Title: Hydroxylysine

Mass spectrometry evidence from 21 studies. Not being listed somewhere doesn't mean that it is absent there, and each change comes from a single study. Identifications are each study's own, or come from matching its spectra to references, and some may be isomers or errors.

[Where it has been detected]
blood plasma (Homo sapiens); 7 studies
urine (Homo sapiens); 3 studies
blood serum (Homo sapiens); 3 studies
gastrocnemius muscle (Mus musculus); 2 studies
blood plasma (Rattus norvegicus); 2 studies
eggs (Aedes albopictus); 1 study
induced neurons (Homo sapiens); 1 study
bone marrow plasma (Homo sapiens); 1 study
pancreatic cyst fluid (Homo sapiens); 1 study
bone marrow (Mus musculus); 1 study
blood serum (Mus musculus); 1 study
kidney cortex (Rattus norvegicus); 1 study
kidney outer medulla (Rattus norvegicus); 1 study
urine (Rattus norvegicus); 1 study
amniotic fluid (Rattus norvegicus); 1 study
kidney (Rattus norvegicus); 1 study
lung (Rattus norvegicus); 1 study